# CTTN (Cortactin), Canis lupus

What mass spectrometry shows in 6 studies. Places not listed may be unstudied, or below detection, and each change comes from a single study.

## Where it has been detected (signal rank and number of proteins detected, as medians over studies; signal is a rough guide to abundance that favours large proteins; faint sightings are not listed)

  endothelial colony-forming cells — rank 820 of 7200 (1 study)
  MDCK cells (Canis lupus familiaris with Influenza A virus) — rank 410 of 1300 (1 study)
  SI-6 cells (Canis lupus familiaris with Influenza A virus) — rank 420 of 1300 (1 study)
  mammary tumor — rank 1200 of 2000 (1 study)

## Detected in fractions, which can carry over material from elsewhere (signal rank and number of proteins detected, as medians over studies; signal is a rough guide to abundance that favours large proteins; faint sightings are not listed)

  distal colon, mucus — rank 540 of 3600 (1 study)
  cecum, mucus — rank 710 of 2700 (1 study)

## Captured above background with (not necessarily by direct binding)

  BirA*-Afadin fusions vs BirA* alone — streptavidin pull-downs of biotinylated proteins from MDCK T23 cells — 4.9-fold (n=2)
  Pals1-APEX2-EGFP with H2O2 (0 min) vs no-peroxide control — streptavidin pull-downs of APEX2 proximity-labelled proteins from MDCK-II cells — 78-fold (n=3)